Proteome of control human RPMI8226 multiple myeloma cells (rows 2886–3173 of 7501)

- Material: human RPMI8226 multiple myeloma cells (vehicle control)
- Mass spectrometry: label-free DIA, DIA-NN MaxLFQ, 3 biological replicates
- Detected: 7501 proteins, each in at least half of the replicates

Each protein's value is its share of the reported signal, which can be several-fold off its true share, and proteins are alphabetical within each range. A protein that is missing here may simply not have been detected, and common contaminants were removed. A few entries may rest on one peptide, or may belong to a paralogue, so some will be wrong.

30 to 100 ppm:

| Gene | Accession | Protein |
| --- | --- | --- |
| AARS2 | Q5JTZ9 | Alanine--tRNA ligase, mitochondrial |
| ACAD8 | Q9UKU7 | Isobutyryl-CoA dehydrogenase, mitochondrial |
| ACAP2 | Q15057 | Arf-GAP with coiled-coil, ANK repeat and PH domain-containing protein 2 |
| ACBD6 | Q9BR61 | Acyl-CoA-binding domain-containing protein 6 |
| ACY1 | Q03154 | Aminoacylase-1 |
| ALDH3A2 | P51648 | Aldehyde dehydrogenase family 3 member A2 |
| ANKHD1 | Q8IWZ3 | Ankyrin repeat and KH domain-containing protein 1 |
| ARFGEF2 | Q9Y6D5 | Brefeldin A-inhibited guanine nucleotide-exchange protein 2 |
| ARGLU1 | Q9NWB6 | Arginine and glutamate-rich protein 1 |
| ARMC10 | Q8N2F6 | Armadillo repeat-containing protein 10 |
| ARMC6 | Q6NXE6 | Armadillo repeat-containing protein 6 |
| ATP2A3 | Q93084 | Sarcoplasmic/endoplasmic reticulum calcium ATPase 3 |
| ATP6V1F | Q16864 | V-type proton ATPase subunit F |
| BCL10 | O95999 | B-cell lymphoma/leukemia 10 |
| BSDC1 | Q9NW68 | BSD domain-containing protein 1 |
| BTAF1 | O14981 | TATA-binding protein-associated factor 172 |
| BTK | Q06187 | Tyrosine-protein kinase BTK |
| C12orf57 | Q99622 | Protein C10 |
| CCDC168 | Q8NDH2 | Leucine-rich repeat transmembrane protein CCDC168 |
| CCNK | O75909 | Cyclin-K |
| CD99L2 | Q8TCZ2 | CD99 antigen-like protein 2 |
| CDK12 | Q9NYV4 | Cyclin-dependent kinase 12 |
| CDKN2AIP | Q9NXV6 | CDKN2A-interacting protein |
| CFAP298 | P57076 | Cilia- and flagella-associated protein 298 |
| CHCHD1 | Q96BP2 | Small ribosomal subunit protein mS37 |
| CMAS | Q8NFW8 | N-acylneuraminate cytidylyltransferase |
| COMMD3 | Q9UBI1 | COMM domain-containing protein 3 |
| CRK | P46108 | Adapter molecule crk |
| CRLF3 | Q8IUI8 | Cytokine receptor-like factor 3 |
| CRYZL1 | O95825 | Quinone oxidoreductase-like protein 1 |
| CTR9 | Q6PD62 | RNA polymerase-associated protein CTR9 homolog |
| CTSC | P53634 | Dipeptidyl peptidase 1 |
| CXorf38 | Q8TB03 | Uncharacterized protein CXorf38 |
| CYLD | Q9NQC7 | Ubiquitin carboxyl-terminal hydrolase CYLD |
| CYP20A1 | Q6UW02 | Cytochrome P450 20A1 |
| DBT | P11182 | Lipoamide acyltransferase component of branched-chain alpha-keto acid dehydrogenase complex, mitochondrial |
| DCAF7 | P61962 | DDB1- and CUL4-associated factor 7 |
| DDX59 | Q5T1V6 | Probable ATP-dependent RNA helicase DDX59 |
| DGLUCY | Q7Z3D6 | D-glutamate cyclase, mitochondrial |
| DHX36 | Q9H2U1 | ATP-dependent DNA/RNA helicase DHX36 |
| DNAJC1 | Q96KC8 | DnaJ homolog subfamily C member 1 |
| DNAJC13 | O75165 | DnaJ homolog subfamily C member 13 |
| DPP9 | Q86TI2 | Dipeptidyl peptidase 9 |
| EDC3 | Q96F86 | Enhancer of mRNA-decapping protein 3 |
| EEF2K | O00418 | Eukaryotic elongation factor 2 kinase |
| EIF4E2 | O60573 | Eukaryotic translation initiation factor 4E type 2 |
| EMC3 | Q9P0I2 | ER membrane protein complex subunit 3 |
| EMC7 | Q9NPA0 | Endoplasmic reticulum membrane protein complex subunit 7 |
| EZH2 | Q15910 | Histone-lysine N-methyltransferase EZH2 |
| FADS1 | O60427 | Acyl-CoA (8-3)-desaturase |
| FBP1 | P09467 | Fructose-1,6-bisphosphatase 1 |
| FHIT | P49789 | Bis(5'-adenosyl)-triphosphatase |
| GAGE12J/GAGE7/GAGE12F/… | A6NER3 | G antigen 12J |
| GEMIN8 | Q9NWZ8 | Gem-associated protein 8 |
| GNG12 | Q9UBI6 | Guanine nucleotide-binding protein G(I)/G(S)/G(O) subunit gamma-12 |
| GOLGB1 | Q14789 | Golgin subfamily B member 1 |
| GPT2 | Q8TD30 | Alanine aminotransferase 2 |
| GRIPAP1 | Q4V328 | GRIP1-associated protein 1 |
| GTF3C1 | Q12789 | General transcription factor 3C polypeptide 1 |
| GTF3C4 | Q9UKN8 | General transcription factor 3C polypeptide 4 |
| GTPBP1 | O00178 | GTP-binding protein 1 |
| HEBP2 | Q9Y5Z4 | Heme-binding protein 2 |
| HEXIM1 | O94992 | Protein HEXIM1 |
| HGS | O14964 | Hepatocyte growth factor-regulated tyrosine kinase substrate |
| HMBS | P08397 | Porphobilinogen deaminase |
| HMGCL | P35914 | Hydroxymethylglutaryl-CoA lyase, mitochondrial |
| HPS3 | Q969F9 | BLOC-2 complex member HPS3 |
| HS1BP3 | Q53T59 | HCLS1-binding protein 3 |
| HSBP1 | O75506 | Heat shock factor-binding protein 1 |
| INTS4 | Q96HW7 | Integrator complex subunit 4 |
| IRGQ | Q8WZA9 | Immunity-related GTPase family Q protein |
| ITGAV | P06756 | Integrin alpha-V |
| ITM2C | Q9NQX7 | Integral membrane protein 2C |
| KDM3B | Q7LBC6 | Lysine-specific demethylase 3B |
| KIF4A | O95239 | Chromosome-associated kinesin KIF4A |
| KRT8 | P05787 | Keratin, type II cytoskeletal 8 |
| LAMTOR2 | Q9Y2Q5 | Ragulator complex protein LAMTOR2 |
| LDAH | Q9H6V9 | Lipid droplet-associated hydrolase |
| LGALS3 | P17931 | Galectin-3 |
| LGALS9B/LGALS9C | Q3B8N2 | Galectin-9B |
| LIN7C | Q9NUP9 | Protein lin-7 homolog C |
| LRBA | P50851 | Lipopolysaccharide-responsive and beige-like anchor protein |
| LRRC40 | Q9H9A6 | Leucine-rich repeat-containing protein 40 |
| LRRC41 | Q15345 | Leucine-rich repeat-containing protein 41 |
| LRRC8D | Q7L1W4 | Volume-regulated anion channel subunit LRRC8D |
| LSM14B | Q9BX40 | Protein LSM14 homolog B |
| LTV1 | Q96GA3 | Protein LTV1 homolog |
| MAP4K1 | Q92918 | Mitogen-activated protein kinase kinase kinase kinase 1 |
| MAPT | P10636 | Microtubule-associated protein tau |
| MARS2 | Q96GW9 | Methionine--tRNA ligase, mitochondrial |
| METTL13 | Q8N6R0 | eEF1A lysine and N-terminal methyltransferase |
| MFAP1 | P55081 | Microfibrillar-associated protein 1 |
| MFN2 | O95140 | Mitofusin-2 |
| MLH1 | P40692 | DNA mismatch repair protein Mlh1 |
| MMTAG2 | Q9BU76 | Multiple myeloma tumor-associated protein 2 |
| MRI1 | Q9BV20 | Methylthioribose-1-phosphate isomerase |
| MRPL27 | Q9P0M9 | Large ribosomal subunit protein bL27m |
| MRPS15 | P82914 | Small ribosomal subunit protein uS15m |
| MRPS18C | Q9Y3D5 | Small ribosomal subunit protein bS18m |
| MT-ND4 | P03905 | NADH-ubiquinone oxidoreductase chain 4 |
| MTOR | P42345 | Serine/threonine-protein kinase mTOR |
| N4BP1 | O75113 | NEDD4-binding protein 1 |
| NCEH1 | Q6PIU2 | Neutral cholesterol ester hydrolase 1 |
| NCF2 | P19878 | Neutrophil cytosol factor 2 |
| NDUFAF1 | Q9Y375 | Complex I intermediate-associated protein 30, mitochondrial |
| NDUFB6 | O95139 | NADH dehydrogenase [ubiquinone] 1 beta subcomplex subunit 6 |
| NFYB | P25208 | Nuclear transcription factor Y subunit beta |
| NMRK1 | Q9NWW6 | Nicotinamide riboside kinase 1 |
| NOP14 | P78316 | Nucleolar protein 14 |
| NRBP1 | Q9UHY1 | Nuclear receptor-binding protein |
| NSD2 | O96028 | Histone-lysine N-methyltransferase NSD2 |
| NSMCE3 | Q96MG7 | Non-structural maintenance of chromosomes element 3 homolog |
| NUP35 | Q8NFH5 | Nucleoporin NUP35 |
| OGFR | Q9NZT2 | Opioid growth factor receptor |
| OXR1 | Q8N573 | Oxidation resistance protein 1 |
| PAAF1 | Q9BRP4 | Proteasomal ATPase-associated factor 1 |
| PACS1 | Q6VY07 | Phosphofurin acidic cluster sorting protein 1 |
| PALS2 | Q9NZW5 | Protein PALS2 |
| PBK | Q96KB5 | Lymphokine-activated killer T-cell-originated protein kinase |
| PCBD1 | P61457 | Pterin-4-alpha-carbinolamine dehydratase |
| PCCA | P05165 | Propionyl-CoA carboxylase alpha chain, mitochondrial |
| PDCL | Q13371 | Phosducin-like protein |
| PDF | Q9HBH1 | Peptide deformylase, mitochondrial |
| PDK1 | Q15118 | [Pyruvate dehydrogenase (acetyl-transferring)] kinase isozyme 1, mitochondrial |
| PHAX | Q9H814 | Phosphorylated adapter RNA export protein |
| PHF14 | O94880 | PHD finger protein 14 |
| PHKB | Q93100 | Phosphorylase b kinase regulatory subunit beta |
| PIH1D1 | Q9NWS0 | PIH1 domain-containing protein 1 |
| PIK3C3 | Q8NEB9 | Phosphatidylinositol 3-kinase catalytic subunit type 3 |
| PIK3R4 | Q99570 | Phosphoinositide 3-kinase regulatory subunit 4 |
| PLBD2 | Q8NHP8 | Putative phospholipase B-like 2 |
| PLCL2 | Q9UPR0 | Inactive phospholipase C-like protein 2 |
| PMS2 | P54278 | Mismatch repair endonuclease PMS2 |
| POLA2 | Q14181 | DNA polymerase alpha subunit B |
| POLR2A | P24928 | DNA-directed RNA polymerase II subunit RPB1 |
| POLR2J | P52435 | DNA-directed RNA polymerase II subunit RPB11-a |
| PPIL4 | Q8WUA2 | Peptidyl-prolyl cis-trans isomerase-like 4 |
| PRIM1 | P49642 | DNA primase small subunit |
| PRKAG1 | P54619 | 5'-AMP-activated protein kinase subunit gamma-1 |
| PRPF38B | Q5VTL8 | Pre-mRNA-splicing factor 38B |
| PSME3IP1 | Q9GZU8 | PSME3-interacting protein |
| PSME4 | Q14997 | Proteasome activator complex subunit 4 |
| PSMG4 | Q5JS54 | Proteasome assembly chaperone 4 |
| PTK2B | Q14289 | Protein-tyrosine kinase 2-beta |
| RAB22A | Q9UL26 | Ras-related protein Rab-22A |
| RACGAP1 | Q9H0H5 | Rac GTPase-activating protein 1 |
| RASA1 | P20936 | Ras GTPase-activating protein 1 |
| RCC1L | Q96I51 | RCC1-like G exchanging factor-like protein |
| RDH11 | Q8TC12 | Retinol dehydrogenase 11 |
| RDX | P35241 | Radixin |
| RHOT2 | Q8IXI1 | Mitochondrial Rho GTPase 2 |
| RIC8A | Q9NPQ8 | Chaperone Ric-8A |
| RING1 | Q06587 | E3 ubiquitin-protein ligase RING1 |
| RIOX2 | Q8IUF8 | Ribosomal oxygenase 2 |
| RNF13 | O43567 | E3 ubiquitin-protein ligase RNF13 |
| RNF20 | Q5VTR2 | E3 ubiquitin-protein ligase BRE1A |
| RNF40 | O75150 | E3 ubiquitin-protein ligase BRE1B |
| ROCK2 | O75116 | Rho-associated protein kinase 2 |
| RPL37A | P61513 | Large ribosomal subunit protein eL43 |
| RPS6KA4 | O75676 | Ribosomal protein S6 kinase alpha-4 |
| RPS6KB1 | P23443 | Ribosomal protein S6 kinase beta-1 |
| SCYL2 | Q6P3W7 | SCY1-like protein 2 |
| SDF2 | Q99470 | Stromal cell-derived factor 2 |
| SDF4 | Q9BRK5 | 45 kDa calcium-binding protein |
| SEC23A | Q15436 | Protein transport protein Sec23A |
| SLMAP | Q14BN4 | Sarcolemmal membrane-associated protein |
| SMAD1 | Q15797 | Mothers against decapentaplegic homolog 1 |
| SMAP | O00193 | Small acidic protein |
| SPAG7 | O75391 | Sperm-associated antigen 7 |
| SPTLC1 | O15269 | Serine palmitoyltransferase 1 |
| SREK1 | Q8WXA9 | Splicing regulatory glutamine/lysine-rich protein 1 |
| STX18 | Q9P2W9 | Syntaxin-18 |
| SURF2 | Q15527 | Surfeit locus protein 2 |
| SYF2 | O95926 | Pre-mRNA-splicing factor SYF2 |
| TAMM41 | Q96BW9 | Phosphatidate cytidylyltransferase, mitochondrial |
| TAOK3 | Q9H2K8 | Serine/threonine-protein kinase TAO3 |
| TBC1D10A | Q9BXI6 | TBC1 domain family member 10A |
| TDRKH | Q9Y2W6 | Tudor and KH domain-containing protein |
| TFB1M | Q8WVM0 | Dimethyladenosine transferase 1, mitochondrial |
| TIMM22 | Q9Y584 | Mitochondrial import inner membrane translocase subunit Tim22 |
| TMEM109 | Q9BVC6 | Voltage-gated monoatomic cation channel TMEM109 |
| TMEM192 | Q8IY95 | Transmembrane protein 192 |
| TMEM243 | Q9BU79 | Transmembrane protein 243 |
| TOLLIP | Q9H0E2 | Toll-interacting protein |
| TRAF2 | Q12933 | TNF receptor-associated factor 2 |
| TRAM2 | Q15035 | Translocating chain-associated membrane protein 2 |
| TRAPPC4 | Q9Y296 | Trafficking protein particle complex subunit 4 |
| TRIM21 | P19474 | E3 ubiquitin-protein ligase TRIM21 |
| TRIM26 | Q12899 | Tripartite motif-containing protein 26 |
| TRMT1L | Q7Z2T5 | tRNA (guanine(27)-N(2))-dimethyltransferase |
| TTC4 | O95801 | Tetratricopeptide repeat protein 4 |
| TUBGCP2 | Q9BSJ2 | Gamma-tubulin complex component 2 |
| TXLNA | P40222 | Alpha-taxilin |
| UBAP2 | Q5T6F2 | Ubiquitin-associated protein 2 |
| UPF2 | Q9HAU5 | Regulator of nonsense transcripts 2 |
| UPF3B | Q9BZI7 | Regulator of nonsense transcripts 3B |
| URB1 | O60287 | Nucleolar pre-ribosomal-associated protein 1 |
| USP13 | Q92995 | Ubiquitin carboxyl-terminal hydrolase 13 |
| VIPAS39 | Q9H9C1 | Spermatogenesis-defective protein 39 homolog |
| VMP1 | Q96GC9 | Vacuole membrane protein 1 |
| WDR54 | Q9H977 | WD repeat-containing protein 54 |
| XXYLT1 | Q8NBI6 | Xyloside xylosyltransferase 1 |
| YTHDC1 | Q96MU7 | YTH domain-containing protein 1 |
| ZNF326 | Q5BKZ1 | DBIRD complex subunit ZNF326 |
| ZPR1 | O75312 | Zinc finger protein ZPR1 |
| ZW10 | O43264 | Centromere/kinetochore protein zw10 homolog |

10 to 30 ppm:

| Gene name | Protein id | Description |
| --- | --- | --- |
| ALG6 | Q9Y672 | Dolichyl pyrophosphate Man9GlcNAc2 alpha-1,3-glucosyltransferase |
| ANKZF1 | Q9H8Y5 | tRNA endonuclease ANKZF1 |
| ATM | Q13315 | Serine-protein kinase ATM |
| ATP2C1 | P98194 | Calcium-transporting ATPase type 2C member 1 |
| ATP6AP1 | Q15904 | V-type proton ATPase subunit S1 |
| BAG5 | Q9UL15 | BAG family molecular chaperone regulator 5 |
| BNIP1 | Q12981 | Vesicle transport protein SEC20 |
| BPTF | Q12830 | Nucleosome-remodeling factor subunit BPTF |
| CAMSAP1 | Q5T5Y3 | Calmodulin-regulated spectrin-associated protein 1 |
| CD320 | Q9NPF0 | CD320 antigen |
| CD86 | P42081 | T-lymphocyte activation antigen CD86 |
| CDK5 | Q00535 | Cyclin-dependent kinase 5 |
| CES3 | Q6UWW8 | Carboxylesterase 3 |
| CHMP5 | Q9NZZ3 | Charged multivesicular body protein 5 |
| CHMP7 | Q8WUX9 | Charged multivesicular body protein 7 |
| COQ7 | Q99807 | NADPH-dependent 3-demethoxyubiquinone 3-hydroxylase, mitochondrial |
| COX7A2L | O14548 | Cytochrome c oxidase subunit 7A2-like, mitochondrial |
| CRNKL1 | Q9BZJ0 | Crooked neck-like protein 1 |
| CTTN | Q14247 | Src substrate cortactin |
| CXCL10 | P02778 | C-X-C motif chemokine 10 |
| DCTD | P32321 | Deoxycytidylate deaminase |
| DDX28 | Q9NUL7 | Probable ATP-dependent RNA helicase DDX28 |
| DERA | Q9Y315 | Deoxyribose-phosphate aldolase |
| DMAP1 | Q9NPF5 | DNA methyltransferase 1-associated protein 1 |
| EARS2 | Q5JPH6 | Nondiscriminating glutamyl-tRNA synthetase EARS2, mitochondrial |
| ERI3 | O43414 | ERI1 exoribonuclease 3 |
| FBXO22 | Q8NEZ5 | F-box only protein 22 |
| FIBP | O43427 | Acidic fibroblast growth factor intracellular-binding protein |
| FTSJ1 | Q9UET6 | tRNA (cytidine(32)/guanosine(34)-2'-O)-methyltransferase |
| GET4 | Q7L5D6 | Golgi to ER traffic protein 4 homolog |
| GIGYF2 | Q6Y7W6 | GRB10-interacting GYF protein 2 |
| GLE1 | Q53GS7 | mRNA export factor GLE1 |
| GOLGA5 | Q8TBA6 | Golgin subfamily A member 5 |
| GPHN | Q9NQX3 | Gephyrin |
| GTPBP6 | O43824 | Putative GTP-binding protein 6 |
| HMMR | O75330 | Hyaluronan mediated motility receptor |
| ITGAL | P20701 | Integrin alpha-L |
| L2HGDH | Q9H9P8 | L-2-hydroxyglutarate dehydrogenase, mitochondrial |
| LMAN2L | Q9H0V9 | VIP36-like protein |
| LPCAT3 | Q6P1A2 | Lysophospholipid acyltransferase 5 |
| LRRFIP2 | Q9Y608 | Leucine-rich repeat flightless-interacting protein 2 |
| MED13L | Q71F56 | Mediator of RNA polymerase II transcription subunit 13-like |
| MRM3 | Q9HC36 | rRNA methyltransferase 3, mitochondrial |
| MRPL16 | Q9NX20 | Large ribosomal subunit protein uL16m |
| MRPL35 | Q9NZE8 | Large ribosomal subunit protein bL35m |
| MTMR12 | Q9C0I1 | Myotubularin-related protein 12 |
| NDUFA3 | O95167 | NADH dehydrogenase [ubiquinone] 1 alpha subcomplex subunit 3 |
| NDUFV3 | P56181 | NADH dehydrogenase [ubiquinone] flavoprotein 3, mitochondrial |
| NELFA | Q9H3P2 | Negative elongation factor A |
| NEMF | O60524 | Ribosome quality control complex subunit NEMF |
| NISCH | Q9Y2I1 | Nischarin |
| NOL3 | O60936 | Nucleolar protein 3 |
| NOP53 | Q9NZM5 | Ribosome biogenesis protein NOP53 |
| NSUN4 | Q96CB9 | 5-cytosine rRNA methyltransferase NSUN4 |
| NUDCD3 | Q8IVD9 | NudC domain-containing protein 3 |
| PGGT1B | P53609 | Geranylgeranyl transferase type-1 subunit beta |
| PHF3 | Q92576 | PHD finger protein 3 |
| PHPT1 | Q9NRX4 | 14 kDa phosphohistidine phosphatase |
| PLRG1 | O43660 | Pleiotropic regulator 1 |
| POLR1D | P0DPB6 | DNA-directed RNA polymerases I and III subunit RPAC2 |
| POLR2D | O15514 | DNA-directed RNA polymerase II subunit RPB4 |
| POU2F1 | P14859 | POU domain, class 2, transcription factor 1 |
| PRKD2 | Q9BZL6 | Serine/threonine-protein kinase D2 |
| RAB3A | P20336 | Ras-related protein Rab-3A |
| RAB6D/RAB6C | Q53S08 | Ras-related protein Rab-6D |
| RBM12B | Q8IXT5 | RNA-binding protein 12B |
| RCOR1 | Q9UKL0 | REST corepressor 1 |
| RIOK3 | O14730 | Serine/threonine-protein kinase RIO3 |
| SARS2 | Q9NP81 | Serine--tRNA ligase, mitochondrial |
| SLK | Q9H2G2 | STE20-like serine/threonine-protein kinase |
| SNX27 | Q96L92 | Sorting nexin-27 |
| SPAST | Q9UBP0 | Spastin |
| SS18 | Q15532 | Protein SSXT |
| TK1 | P04183 | Thymidine kinase, cytosolic |
| TMEM160 | Q9NX00 | Transmembrane protein 160 |
| TMEM63A | O94886 | Mechanosensitive cation channel TMEM63A |
| TRAPPC5 | Q8IUR0 | Trafficking protein particle complex subunit 5 |
| UBE2Q1 | Q7Z7E8 | Ubiquitin-conjugating enzyme E2 Q1 |
| UBR5 | O95071 | E3 ubiquitin-protein ligase UBR5 |
| UQCC1 | Q9NVA1 | Ubiquinol-cytochrome c reductase complex assembly factor 1 |
| VPS39 | Q96JC1 | Vam6/Vps39-like protein |
| ZNF512 | Q96ME7 | Zinc finger protein 512 |